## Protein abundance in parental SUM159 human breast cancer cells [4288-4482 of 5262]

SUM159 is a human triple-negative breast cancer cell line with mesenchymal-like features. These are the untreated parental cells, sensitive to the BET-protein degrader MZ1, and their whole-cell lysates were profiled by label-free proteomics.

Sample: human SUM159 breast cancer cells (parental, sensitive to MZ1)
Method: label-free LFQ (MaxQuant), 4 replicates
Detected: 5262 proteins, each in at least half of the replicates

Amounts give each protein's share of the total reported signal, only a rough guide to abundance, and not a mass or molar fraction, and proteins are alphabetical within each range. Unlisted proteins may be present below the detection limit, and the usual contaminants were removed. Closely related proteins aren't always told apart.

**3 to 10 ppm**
AAMP (Angio-associated migratory cell protein)
ABCB6 (ATP-binding cassette sub-family B member 6)
ACBD6 (Acyl-CoA-binding domain-containing protein 6)
ACSF3 (Malonate--CoA ligase ACSF3, mitochondrial)
ADGRF5 (Adhesion G protein-coupled receptor F5)
AMFR (E3 ubiquitin-protein ligase AMFR)
ANKRD50 (Ankyrin repeat domain-containing protein 50)
ANKRD52 (Serine/threonine-protein phosphatase 6 regulatory ankyrin repeat subunit C)
ANXA8L1 (Annexin A8-like protein 1)
AP3S2 (AP-3 complex subunit sigma-2)
AP4B1 (AP-4 complex subunit beta-1)
APOBEC3F (DNA dC->dU-editing enzyme APOBEC-3F)
APOE (Apolipoprotein E)
ARMH3 (Armadillo-like helical domain-containing protein 3)
ARSA (Arylsulfatase A)
ASAP1 (Arf-GAP with SH3 domain, ANK repeat and PH domain-containing protein 1)
ATG4B (Cysteine protease ATG4B)
ATP11C (Phospholipid-transporting ATPase IG)
BLTP3B (Bridge-like lipid transfer protein family member 3B)
BSDC1 (BSD domain-containing protein 1)
C11orf54 (Ester hydrolase C11orf54)
C19orf25 (UPF0449 protein C19orf25)
C5orf22 (UPF0489 protein C5orf22)
C8orf82 (UPF0598 protein C8orf82)
CA2 (Carbonic anhydrase 2)
CALCOCO2 (Calcium-binding and coiled-coil domain-containing protein 2)
CAMSAP1 (Calmodulin-regulated spectrin-associated protein 1)
CARMIL1 (F-actin-uncapping protein LRRC16A)
CCNA2 (Cyclin-A2)
CDCA3 (Cell division cycle-associated protein 3)
CDCA8 (Borealin)
CEP170B (Centrosomal protein of 170 kDa protein B)
CETN2 (Centrin-2)
CGGBP1 (CGG triplet repeat-binding protein 1)
CHM (Rab proteins geranylgeranyltransferase component A 1)
CLMP (CXADR-like membrane protein)
CMTM6 (CKLF-like MARVEL transmembrane domain-containing protein 6)
CNOT8 (CCR4-NOT transcription complex subunit 8)
COA3 (Cytochrome c oxidase assembly factor 3 homolog, mitochondrial)
COPRS (Coordinator of PRMT5 and differentiation stimulator)
CTCF (Transcriptional repressor CTCF)
CTH (Cystathionine gamma-lyase)
CUTC (Copper homeostasis protein cutC homolog)
DCAKD (Dephospho-CoA kinase domain-containing protein)
DHRS1 (Dehydrogenase/reductase SDR family member 1)
DHX33 (ATP-dependent RNA helicase DHX33)
DNAJC1 (DnaJ homolog subfamily C member 1)
DNAJC16 (DnaJ homolog subfamily C member 16)
DPH6 (Diphthine--ammonia ligase)
DPY19L1 (Protein C-mannosyl-transferase DPY19L1)
DTWD1 (tRNA-uridine aminocarboxypropyltransferase 1)
EFEMP1 (EGF-containing fibulin-like extracellular matrix protein 1)
EHHADH (Peroxisomal bifunctional enzyme)
EHMT1 (Histone-lysine N-methyltransferase EHMT1)
ELP4 (Elongator complex protein 4)
ENDOG (Endonuclease G, mitochondrial)
EPG5 (Ectopic P granules protein 5 homolog)
ETV6 (Transcription factor ETV6)
EXT2 (Exostosin-2)
FADS1 (Acyl-CoA (8-3)-desaturase)
FAM120B (Constitutive coactivator of peroxisome proliferator-activated receptor gamma)
FBN1 (Fibrillin-1)
FSTL1 (Follistatin-related protein 1)
FUCA1 (Tissue alpha-L-fucosidase)
GAS6 (Growth arrest-specific protein 6)
GCFC2 (Intron Large complex component GCFC2)
GEMIN2 (Gem-associated protein 2)
GGA1 (ADP-ribosylation factor-binding protein GGA1)
GNA15 (Guanine nucleotide-binding protein subunit alpha-15)
GPR107 (Protein GPR107)
GRAMD1A (Protein Aster-A)
GRN (Progranulin)
HELZ2 (3'-5' exoribonuclease HELZ2)
HEMK2 (Methyltransferase HEMK2)
HLTF (Helicase-like transcription factor)
HYCC1 (Hyccin)
IFI44 (Interferon-induced protein 44)
INTS8 (Integrator complex subunit 8)
IQSEC1 (IQ motif and SEC7 domain-containing protein 1)
ISCA1 (Iron-sulfur cluster assembly 1 homolog, mitochondrial)
KBTBD4 (Kelch repeat and BTB domain-containing protein 4)
KCMF1 (E3 ubiquitin-protein ligase KCMF1)
KCTD3 (BTB/POZ domain-containing protein KCTD3)
KCTD5 (BTB/POZ domain-containing protein KCTD5)
KSR1 (Kinase suppressor of Ras 1)
KYAT1 (Kynurenine--oxoglutarate transaminase 1)
LDLR (Low-density lipoprotein receptor)
LPIN1 (Phosphatidate phosphatase LPIN1)
LRRC41 (Leucine-rich repeat-containing protein 41)
MARS2 (Methionine--tRNA ligase, mitochondrial)
MIDEAS (Mitotic deacetylase-associated SANT domain protein)
MKRN2 (E3 ubiquitin-protein ligase makorin-2)
MLF2 (Myeloid leukemia factor 2)
MLLT11 (Protein AF1q)
MOB2 (MOB kinase activator 2)
MTR (Methionine synthase)
NDUFB1 (NADH dehydrogenase [ubiquinone] 1 beta subcomplex subunit 1)
NEPRO (Nucleolus and neural progenitor protein)
NFATC2IP (NFATC2-interacting protein)
NFYA (Nuclear transcription factor Y subunit alpha)
NISCH (Nischarin)
NMNAT1 (Nicotinamide/nicotinic acid mononucleotide adenylyltransferase 1)
NSMCE3 (Non-structural maintenance of chromosomes element 3 homolog)
NUB1 (NEDD8 ultimate buster 1)
OSBPL11 (Oxysterol-binding protein-related protein 11)
OSBPL6 (Oxysterol-binding protein-related protein 6)
OTUD7B (OTU domain-containing protein 7B)
OXR1 (Oxidation resistance protein 1)
PAK1 (Serine/threonine-protein kinase PAK 1)
PALS2 (Protein PALS2)
PAXBP1 (PAX3- and PAX7-binding protein 1)
PCCB (Propionyl-CoA carboxylase beta chain, mitochondrial)
PCIF1 (mRNA (2'-O-methyladenosine-N(6)-)-methyltransferase)
PDK3 ([Pyruvate dehydrogenase (acetyl-transferring)] kinase isozyme 3, mitochondrial)
PEG10 (Retrotransposon-derived protein PEG10)
PIGG (GPI ethanolamine phosphate transferase 2, catalytic subunit)
PLAUR (Urokinase plasminogen activator surface receptor)
PLEKHO2 (Pleckstrin homology domain-containing family O member 2)
PMS2 (Mismatch repair endonuclease PMS2)
POLD3 (DNA polymerase delta subunit 3)
POLE (DNA polymerase epsilon catalytic subunit A)
POLE4 (DNA polymerase epsilon subunit 4)
POLR3C (DNA-directed RNA polymerase III subunit RPC3)
POMGNT1 (Protein O-linked-mannose beta-1,2-N-acetylglucosaminyltransferase 1)
PPM1B (Protein phosphatase 1B)
PRKACB (cAMP-dependent protein kinase catalytic subunit beta)
RAB30 (Ras-related protein Rab-30)
RAB8B (Ras-related protein Rab-8B)
RASAL2 (Ras GTPase-activating protein nGAP)
RFX5 (DNA-binding protein RFX5)
RHOB (Rho-related GTP-binding protein RhoB)
RMND5A (E3 ubiquitin-protein transferase RMND5A)
ROBO1 (Roundabout homolog 1)
RSL24D1 (Probable ribosome biogenesis protein RLP24)
RUFY2 (RUN and FYVE domain-containing protein 2)
SAMD1 (Sterile alpha motif domain-containing protein 1)
SAMD4A (Protein Smaug homolog 1)
SCRN2 (Secernin-2)
SCRN3 (Secernin-3)
SDE2 (Splicing regulator SDE2)
SDF2 (Stromal cell-derived factor 2)
SDHC (Succinate dehydrogenase cytochrome b560 subunit, mitochondrial)
SEC22A (Vesicle-trafficking protein SEC22a)
SESTD1 (SEC14 domain and spectrin repeat-containing protein 1)
SFSWAP (Splicing factor, suppressor of white-apricot homolog)
SIRT5 (NAD-dependent protein deacylase sirtuin-5, mitochondrial)
SLC16A7 (Monocarboxylate transporter 2)
SLC2A6 (Solute carrier family 2, facilitated glucose transporter member 6)
SLC33A1 (Acetyl-coenzyme A transporter 1)
SLU7 (Pre-mRNA-splicing factor SLU7)
SMG1 (Serine/threonine-protein kinase SMG1)
SMPD1 (Sphingomyelin phosphodiesterase)
SMTN (Smoothelin)
SMYD3 (Histone-lysine N-methyltransferase SMYD3)
SNX33 (Sorting nexin-33)
SPG21 (Maspardin)
SPIRE1 (Protein spire homolog 1)
SPTLC3 (Serine palmitoyltransferase 3)
STK17A (Serine/threonine-protein kinase 17A)
STX16 (Syntaxin-16)
STX17 (Syntaxin-17)
SZRD1 (SUZ RNA-binding domain-containing)
TACC2 (Transforming acidic coiled-coil-containing protein 2)
TARS2 (Threonine--tRNA ligase, mitochondrial)
TAX1BP1 (Tax1-binding protein 1)
TDP2 (Tyrosyl-DNA phosphodiesterase 2)
TMED3 (Transmembrane emp24 domain-containing protein 3)
TMEM179B (Transmembrane protein 179B)
TMEM41A (Transmembrane protein 41A)
TNFRSF10B (Tumor necrosis factor receptor superfamily member 10B)
TNPO2 (Transportin-2)
TNRC6B (Trinucleotide repeat-containing gene 6B protein)
TOMM7 (Mitochondrial import receptor subunit TOM7 homolog)
TPRN (Taperin)
TRAF2 (TNF receptor-associated factor 2)
TRIM65 (E3 ubiquitin-protein ligase TRIM65)
TSR3 (18S rRNA aminocarboxypropyltransferase)
TTC13 (Tetratricopeptide repeat protein 13)
TTC39C (Tetratricopeptide repeat protein 39C)
UBE2J1 (Ubiquitin-conjugating enzyme E2 J1)
UBE2R2 (Ubiquitin-conjugating enzyme E2 R2)
UGGT2 (UDP-glucose:glycoprotein glucosyltransferase 2)
UNC119B (Protein unc-119 homolog B)
USE1 (Vesicle transport protein USE1)
USP36 (Ubiquitin carboxyl-terminal hydrolase 36)
VIPAS39 (Spermatogenesis-defective protein 39 homolog)
VKORC1L1 (Vitamin K epoxide reductase complex subunit 1-like protein 1)
VMA22 (Vacuolar ATPase assembly protein VMA22)
WDR41 (WD repeat-containing protein 41)
WDR45B (WD repeat domain phosphoinositide-interacting protein 3)
WDR47 (WD repeat-containing protein 47)
XIAP (E3 ubiquitin-protein ligase XIAP)
ZDHHC5 (Palmitoyltransferase ZDHHC5)
ZNF148 (Zinc finger protein 148)
ZNHIT2 (Zinc finger HIT domain-containing protein 2)